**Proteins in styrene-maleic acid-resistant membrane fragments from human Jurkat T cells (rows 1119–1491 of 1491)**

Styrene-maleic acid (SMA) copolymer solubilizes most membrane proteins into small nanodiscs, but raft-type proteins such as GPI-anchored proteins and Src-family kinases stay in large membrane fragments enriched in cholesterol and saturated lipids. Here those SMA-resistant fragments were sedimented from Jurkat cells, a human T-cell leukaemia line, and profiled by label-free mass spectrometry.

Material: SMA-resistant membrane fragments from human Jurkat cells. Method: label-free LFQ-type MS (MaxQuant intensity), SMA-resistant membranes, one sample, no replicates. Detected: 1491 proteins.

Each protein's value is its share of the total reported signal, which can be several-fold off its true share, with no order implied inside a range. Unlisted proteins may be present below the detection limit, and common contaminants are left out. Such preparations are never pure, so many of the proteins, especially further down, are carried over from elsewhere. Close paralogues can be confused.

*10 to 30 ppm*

| Gene | Usual location |
| --- | --- |
| ANKFY1 | cytoplasm and endosome membrane |
| APBB1IP | cell membrane and cell projection |
| ATAD3B | mitochondrion |
| ATP6V1B2 | apical cell membrane and melanosome |
| CPT1A | mitochondrion |
| CRKL |  |
| DKC1 | nucleus and nucleolus |
| ERP29 | endoplasmic reticulum and melanosome |
| GIT2 |  |
| GLUL | cytoplasm and cytosol |
| GMPS | cytoplasm and cytosol |
| KCNAB2 | cytoplasm and membrane |
| LPXN | cytoplasm and cell junction |
| LTA4H | cytoplasm |
| NSUN2 | nucleus and nucleolus |
| POLA1 | nucleus and cytoplasm |
| POLD1 | nucleus |
| PSMA4 | cytoplasm and nucleus |
| PTPRCAP | membrane |
| RPL10A | cytoplasm |
| RTN4R | cell membrane and membrane raft |
| SARS1 | cytoplasm and nucleus |
| SATB1 | nucleus and pml body |
| SERPINB1 | secreted and cytoplasm |
| SF3B6 | nucleus |
| SNW1 | nucleus |
| TMEM30A | membrane and cell membrane |
| TMEM33 | endoplasmic reticulum and melanosome |
| TOE1 | nucleus and nucleolus |
| TOR1AIP1 |  |
| TSPAN14 | cell membrane |
| TUBA4A | cytoplasm and cytoskeleton |
| XRN2 | nucleus and nucleolus |

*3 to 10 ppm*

| Gene | Usual location |
| --- | --- |
| A0A5C2GNN1 |  |
| AAAS | nucleus and nuclear pore complex |
| AAK1 | cell membrane and membrane |
| ABCD3 | peroxisome |
| ABHD14B | cytoplasm and nucleus |
| AKR7A2 | mitochondrion and Golgi |
| ALDH2 | mitochondrion |
| ALDOB | cytoplasm and cytosol |
| ALOXE3 | cytoplasm |
| ANO6 | cell membrane |
| ARF4 | Golgi and membrane |
| ARHGAP45 | cytoplasm and cell projection |
| ARHGEF7 | cell junction and focal adhesion |
| ARID1A | nucleus |
| ARL6IP5 | endoplasmic reticulum and cell membrane |
| ARL8B | late endosome membrane and lysosome |
| ATP6V1E1 | apical cell membrane and cytoplasmic vesicle |
| ATXN2L | membrane and cytoplasm |
| BANF1 | nucleus and chromosome |
| BAZ2A | nucleus and nucleolus |
| BCAS2 | nucleus and nucleolus |
| BCCIP | nucleus and cytoplasm |
| BCL11B | nucleus |
| BLVRA | cytoplasm and cytosol |
| BRIX1 | nucleus and nucleolus |
| BUB3 | nucleus and chromosome |
| BUD31 | nucleus |
| BZW2 | cytoplasm |
| CAMK4 | cytoplasm and nucleus |
| CAPRIN1 | cytoplasm and cytoplasmic ribonucleoprotein granule |
| CBL | cytoplasm and cell membrane |
| CBR1 | cytoplasm |
| CFAP20 | nucleus and cytoplasm |
| CHCHD2/CHCHD2P9 | nucleus and mitochondrion |
| CHTOP | nucleus and nucleolus |
| CISD1 | mitochondrion |
| CISD2 | endoplasmic reticulum and mitochondrion |
| CLPTM1 | membrane |
| CNPY2 | endoplasmic reticulum |
| COL1A1 |  |
| COPS3 | cytoplasm and nucleus |
| CPA4 | secreted |
| CPNE1 | nucleus and cytoplasm |
| CPSF1 | nucleus and nucleoplasm |
| CSDE1 | cytoplasm and stress granule |
| CST2 | secreted |
| CTNNB1 | cytoplasm and nucleus |
| CTSA | lysosome |
| DBNL | cytoplasm and cytoskeleton |
| DCN | secreted and extracellular space |
| DCTN2 | cytoplasm and cytoskeleton |
| DCTN3 | cytoplasm and cytoskeleton |
| DDAH2 | cytoplasm and mitochondrion |
| DDB1 | cytoplasm and nucleus |
| DENR | cytoplasm |
| DFFA | cytoplasm |
| DNAJB11 | endoplasmic reticulum |
| DNTTIP2 | nucleus and nucleolus |
| DPEP2 | membrane |
| DPF2 | nucleus and cytoplasm |
| DR1 | nucleus |
| DRG1 | nucleus and cytoplasm |
| DSG2 | cell membrane and cell junction |
| DYNC1I2 | cytoplasm and cytoskeleton |
| ECI2 | mitochondrion and peroxisome |
| EIF2A |  |
| EIF2S2 | cytoplasm and cytosol |
| EIF3K | nucleus and cytoplasm |
| EMC10 | endoplasmic reticulum and secreted |
| EMC7 | endoplasmic reticulum |
| EMD | nucleus |
| ENO3 | cytoplasm |
| EPHX1 | microsome membrane and endoplasmic reticulum |
| EPS15 | cytoplasm and cell membrane |
| FADS2 | endoplasmic reticulum |
| FAM219B |  |
| FKBP11 | membrane |
| FKBP3 | nucleus |
| FXR1 | cytoplasm and cytoplasmic ribonucleoprotein granule |
| FYB1 | cytoplasm and nucleus |
| GABARAPL2 | cytoplasmic vesicle and autophagosome |
| GATD3 | mitochondrion |
| GBA1 | lysosome |
| GFPT1 |  |
| GIGYF2 |  |
| GIMAP4 | cytoplasm and cytosol |
| GLO1 |  |
| GMFG |  |
| GNA13 | cell membrane and melanosome |
| GPS1 | cytoplasm and nucleus |
| GPX4 | mitochondrion and cytoplasm |
| GSPT2 | cytoplasm |
| GSTA3 | cytoplasm |
| GSTK1 | peroxisome |
| GTF2F1 | nucleus |
| HADHB | mitochondrion and endoplasmic reticulum |
| HDLBP | cytoplasm and nucleus |
| HINT2 | mitochondrion |
| HK2 | mitochondrion and cytoplasm |
| HMOX2 | microsome membrane and endoplasmic reticulum |
| HS2ST1 | Golgi |
| HSD17B10 | mitochondrion |
| HSPH1 | cytoplasm |
| IARS1 | cytoplasm and cytosol |
| IARS2 | mitochondrion |
| IDH1 | cytoplasm and cytosol |
| IDH3A | mitochondrion |
| IL1RN | secreted and cytoplasm |
| IL2RG | cell membrane and cell surface |
| IPO4 | cytoplasm and nucleus |
| ISG15 | cytoplasm and secreted |
| JAK1 | endomembrane system |
| KIRREL1 | cell membrane |
| KPNA3 | cytoplasm and nucleus |
| LAMP1 | lysosome and endosome membrane |
| LAMTOR3 | late endosome membrane |
| LAMTOR4 | lysosome |
| LARP1 | cytoplasm and cytoplasmic granule |
| LCN2 | secreted and cytoplasmic granule lumen |
| LDAF1 | endoplasmic reticulum and lipid droplet |
| LGALSL |  |
| LPCAT3 | endoplasmic reticulum |
| LRRC47 |  |
| LSM8 | nucleus |
| MACROD1 | nucleus |
| MAD1L1 | nucleus and chromosome |
| MANF | secreted and endoplasmic reticulum |
| MAT2A |  |
| MAT2B |  |
| MBD3 | nucleus and chromosome |
| MCU | mitochondrion |
| MEAF6 | nucleus and nucleolus |
| METAP1 | cytoplasm |
| MLF2 | cytoplasm and nucleus |
| MMUT | mitochondrion and cytoplasm |
| MND1 | nucleus |
| MOB1A |  |
| MOGS | endoplasmic reticulum |
| MOV10 | cytoplasm and p-body |
| MPZL1 | membrane |
| MRPS31 | mitochondrion |
| MT-ND4 | mitochondrion |
| MTA2 | nucleus |
| MTHFD2 | mitochondrion |
| MTX1 | membrane and mitochondrion |
| NAGK |  |
| NCAPD2 | nucleus and cytoplasm |
| NDUFS6 | mitochondrion |
| NIPSNAP1 | mitochondrion |
| NIT2 | cytoplasm |
| NOMO1 | endoplasmic reticulum |
| NPEPPS | cytoplasm and cytosol |
| NPM3 | nucleus and nucleolus |
| NSUN5 | nucleus and nucleolus |
| NUP153 | nucleus and nuclear pore complex |
| NUP54 | nucleus and nuclear pore complex |
| OGFR | cytoplasm and nucleus |
| OSBP | cytoplasm and cytosol |
| OSTF1 | cytoplasm |
| OXSR1 | cytoplasm |
| PABPC4 |  |
| PACSIN2 | cytoplasm and cytoskeleton |
| PAFAH1B1 | cytoplasm and cytoskeleton |
| PAFAH1B3 | cytoplasm |
| PALM | cell membrane and cell projection |
| PDCD4 | nucleus and cytoplasm |
| PDE12 | mitochondrion |
| PDHA1 | mitochondrion |
| PDLIM1 | cytoplasm and cytoskeleton |
| PDS5B | nucleus |
| PFDN2 | nucleus and cytoplasm |
| PFDN4 | nucleus and cytoplasm |
| PGM1 | cytoplasm |
| PGM2 | cytoplasm and cytosol |
| PI4K2A | Golgi and membrane raft |
| PICALM | cell membrane and membrane |
| PIEZO1 | endoplasmic reticulum and cell membrane |
| PIP4K2A | cell membrane and nucleus |
| PITPNA | cytoplasm and nucleus |
| PLCG1 | cell projection and lamellipodium |
| PM20D2 |  |
| POLE3 | nucleus |
| POLR2A | nucleus and cytoplasm |
| POLR2C | nucleus |
| PPP1CB | cytoplasm and nucleus |
| PPP1R7 | nucleus |
| PPP2R2A |  |
| PQBP1 | nucleus and cytoplasmic granule |
| PRKCB | cytoplasm and nucleus |
| PRKCI | cytoplasm and membrane |
| PRKD2 | cytoplasm and cell membrane |
| PRPF40A | nucleus |
| PRPS2 |  |
| PSMB5 | cytoplasm and nucleus |
| PSMB7 | cytoplasm and nucleus |
| PSMD12 |  |
| PSMD13 |  |
| PSMD5 |  |
| PTPN6 | cytoplasm and nucleus |
| PTPRA | cell membrane and cell junction |
| RAB2B | cell membrane and endoplasmic reticulum |
| RAB3GAP1 | cytoplasm and endoplasmic reticulum |
| RAE1 | cytoplasm and nucleus |
| RB1 | nucleus and cytoplasm |
| RBM17 | nucleus |
| RBM25 | nucleus and cytoplasm |
| RFC2 | nucleus |
| RHOC | cell membrane and cleavage furrow |
| RNF149 | membrane |
| RO60 | cytoplasm |
| RPE/RPEL1 |  |
| RPL21 | cytoplasm and cytosol |
| RPRD1B | nucleus |
| RRBP1 | endoplasmic reticulum |
| RRM1 | cytoplasm |
| RTN3 | endoplasmic reticulum and Golgi |
| SACM1L | endoplasmic reticulum and Golgi |
| SAR1A | endoplasmic reticulum and Golgi |
| SART3 | nucleus and nucleoplasm |
| SASH3 |  |
| SCP2 | peroxisome and cytoplasm |
| SDHB | mitochondrion |
| SERPINB2 | cytoplasm and secreted |
| SERPINB8 | cytoplasm |
| SF3A2 | nucleus |
| SF3A3 | nucleus |
| SF3B5 | nucleus |
| SGTA | cytoplasm and nucleus |
| SH3BGRL | cytoplasm and cytosol |
| SKIC2 | nucleus and cytoplasm |
| SKP1 |  |
| SLC16A3 | cell membrane and basolateral cell membrane |
| SLC16A7 | cell membrane and basolateral cell membrane |
| SLC20A2 | cell membrane and apical cell membrane |
| SMARCE1 | nucleus |
| SMC3 | nucleus and chromosome |
| SMC4 | nucleus and cytoplasm |
| SMU1 | cytoplasm and nucleus |
| SORT1 | Golgi and endosome membrane |
| SPTB | cytoplasm and cytoskeleton |
| SQOR | mitochondrion |
| SRP68 | cytoplasm and nucleus |
| SRPRB | endoplasmic reticulum |
| SRSF9 | nucleus |
| STING1 | endoplasmic reticulum and cytoplasm |
| STK24 | cytoplasm and nucleus |
| STK39 | cytoplasm and nucleus |
| STX10 | Golgi |
| STX8 | membrane |
| SUMO1/SUMO1P1 | nucleus and cytoplasm |
| TBCB | cytoplasm and cytoskeleton |
| TBCE | cytoplasm and cytoskeleton |
| TBL1XR1 | nucleus |
| TCOF1 | nucleus and nucleolus |
| THOC5 | nucleus and cytoplasm |
| THUMPD1 |  |
| THYN1 | nucleus |
| TLE3 | nucleus |
| TM9SF2 | endosome membrane and Golgi |
| TM9SF3 | membrane |
| TMED9 | endoplasmic reticulum and Golgi |
| TMOD3 | cytoplasm and cytoskeleton |
| TMUB1 | membrane and postsynaptic cell membrane |
| TNNT3 |  |
| TNPO1 | cytoplasm and nucleus |
| TRIM23 | cytoplasm and endomembrane system |
| TSR1 | nucleus and nucleolus |
| TSTD1 | cytoplasm and perinuclear region |
| TUBG1/TUBG2 | cytoplasm and cytoskeleton |
| TXNDC12 | endoplasmic reticulum |
| TYMS | nucleus and cytoplasm |
| UBE2S |  |
| UCHL3 | cytoplasm |
| UGGT1 | endoplasmic reticulum |
| UQCRB | mitochondrion |
| UQCRQ | mitochondrion |
| USP5 | cytoplasm and stress granule |
| UTP3 | nucleus and nucleolus |
| UTRN | postsynaptic cell membrane and cytoplasm |
| VAPB | endoplasmic reticulum |
| VPS16 | late endosome membrane and lysosome |
| VPS26B | cytoplasm and membrane |
| VPS29 | cytoplasm and membrane |
| VPS37B | late endosome membrane |
| WASF2 | cytoplasm and cytoskeleton |
| XPO7 | cytoplasm and nucleus |
| YES1 | cell membrane and cytoplasm |
| YKT6 | cytoplasm and cytosol |
| YY1 | nucleus |
| ZC3H15 | cytoplasm and nucleus |
| ZDHHC20 | Golgi and cell membrane |
| ZNF469 | nucleus |

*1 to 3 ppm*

| Gene | Usual location |
| --- | --- |
| ACAA2 | mitochondrion |
| AP1M1 | Golgi and cytoplasmic vesicle |
| APPL1 | early endosome membrane and nucleus |
| ATP1A3 | cell membrane |
| BOP1 | nucleus and nucleolus |
| CAPNS1 | cytoplasm and cell membrane |
| CD4 | cell membrane |
| CKAP5 | cytoplasm and cytoskeleton |
| CTNNBL1 | nucleus and cytoplasm |
| CUSTOS | nucleus |
| DDX19A | cytoplasm and nucleus |
| DDX41 | nucleus and cytoplasm |
| DNAJA4 | membrane |
| DNAJC7 | cytoplasm and nucleus |
| DYNC1LI1 | cytoplasm and chromosome |
| EIF3L | cytoplasm |
| ELOC | nucleus |
| EMC3 | endoplasmic reticulum |
| FUBP3 | nucleus |
| GET3 | cytoplasm and endoplasmic reticulum |
| GRB2 | nucleus and cytoplasm |
| HSD17B4 | peroxisome |
| HSDL1 | mitochondrion |
| HVCN1 | cell membrane and apical cell membrane |
| IPO7 | cytoplasm and nucleus |
| KIF11 | cytoplasm and cytoskeleton |
| MB | cytoplasm and sarcoplasm |
| MYG1 | nucleus and nucleoplasm |
| PHIP | nucleus |
| PPIG | nucleus |
| PPP6R1 | cytoplasm |
| PREB | endoplasmic reticulum and nucleus |
| PSMD6 |  |
| RNF213 | cytoplasm and cytosol |
| SEC61A1 | endoplasmic reticulum |
| SH3KBP1 | cytoplasm and cytoskeleton |
| SLC29A1 | basolateral cell membrane and apical cell membrane |
| SLTM | nucleus |
| SPIN1/SPIN3 | nucleus and nucleolus |
| SRSF4 | nucleus |
| STXBP3 | cytoplasm and cytosol |
| TBC1D10B | cytoplasm and cell membrane |
| TRAF3IP3 | cell membrane and Golgi |
| U2SURP | nucleus |
| ZC3H11A | nucleus |

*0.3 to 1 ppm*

| Gene name | Usual location |
| --- | --- |
| HTATSF1 | nucleus and chromosome |
| PYCR1 | mitochondrion |
| QSOX1 | Golgi and secreted |